# Drosophila melanogaster ATP-dependent RNA helicase WM6 (Hel25E)

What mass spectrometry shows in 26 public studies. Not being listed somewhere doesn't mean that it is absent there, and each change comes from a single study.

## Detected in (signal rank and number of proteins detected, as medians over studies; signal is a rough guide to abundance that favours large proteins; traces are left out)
S2 cells (Drosophila melanogaster with Cricket paralysis virus) [#89 of 1400 (1 study)]
S2 cells [#100 of 1400 (1 study)]
preblastoderm embryo extract [#170 of 2500 (1 study)]
S2R+ cells [#230 of 4200 (1 study)]
embryo [#200 of 1600 (1 study)]
prepupa [#420 of 6900 (1 study)]
head [#350 of 4600 (4 studies, 240 to 690)]
testis [#500 of 5700 (1 study)]
larva [#700 of 5100 (2 studies, 530 to 870)]
midgut [#420 of 1400 (3 studies, 420 to 720)]
whole body [#850 of 4900 (2 studies, 480 to 1200)]
trachea [#320 of 700 (1 study)]
flight muscle [#860 of 2200 (1 study)]
male accessory gland [#820 of 1500 (1 study)]
female reproductive tract [#1100 of 1700 (1 study)]

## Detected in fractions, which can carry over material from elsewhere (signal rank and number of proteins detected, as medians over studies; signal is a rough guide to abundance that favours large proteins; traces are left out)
L2-4 cells, soluble nuclear extract [#150 of 3800 (1 study)]
ovarian somatic cells, chromatin [#73 of 690 (1 study)]
L2-4 cells, chromatin [#160 of 3400 (1 study)]
S2 cells, lipid droplets [#200 of 4100 (1 study)]
embryo, nucleus [#200 of 3600 (1 study)]
L2-4 cells, cytoplasm [#230 of 3300 (1 study)]
brain, mitochondria [#210 of 2000 (1 study)]
L2-4 cells, membranes [#310 of 3900 (1 study)]
Kc167 cells, nucleus [#310 of 3600 (1 study)]
embryo, nuclear matrix [#230 of 1300 (1 study)]
L2-4 cells, final pellet [#520 of 3300 (1 study)]

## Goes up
indirect flight muscles of adult Drosophila melanogaster | salm knockdown vs wild type | 2× (n=2)

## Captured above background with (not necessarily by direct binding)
anti-FLAG pull-downs from Drosophila melanogaster S2 cells | Flag-Blanks pull-down vs untagged parental cells | quantified only in Flag-Blanks (n=3)

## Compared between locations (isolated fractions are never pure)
Drosophila melanogaster | jump muscle vs flight muscle | 1.9× higher (n=2)